**parn-2 PARN (Poly(A)-specific RiboNuclease) homolog, Caenorhabditis elegans [Q9NA76]**

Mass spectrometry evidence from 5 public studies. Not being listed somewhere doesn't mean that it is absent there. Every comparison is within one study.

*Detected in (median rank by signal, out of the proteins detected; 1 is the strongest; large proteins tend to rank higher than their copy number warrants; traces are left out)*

- young adult	rank 1500 of 5200 (2 studies, 1400 to 1600)
- gonad	rank 1700 of 2500 (1 study)

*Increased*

- ncl-1 RNAi vs control RNAi at adult day 6 — whole adult Caenorhabditis elegans worms fed E. coli HT115 — 1.6× (n=5)
- ncl-1 RNAi vs control RNAi at adult day 12 — whole adult Caenorhabditis elegans worms fed E. coli HT115 — 1.9× (n=5)

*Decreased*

- UV-B (60 mJ/cm2, 6 h) vs mock treatment — whole L1 larvae of Caenorhabditis elegans lin-52(n771) mutants — 1.6× (n=5)
- adult day 12 vs adult day 2, both control RNAi — whole adult Caenorhabditis elegans worms fed E. coli HT115 — 1.7× (n=5)

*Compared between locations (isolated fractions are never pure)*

- gonad vs intestine, tissue pooled from five worms — Caenorhabditis elegans — quantified only in gonad, 5 worms (n=4)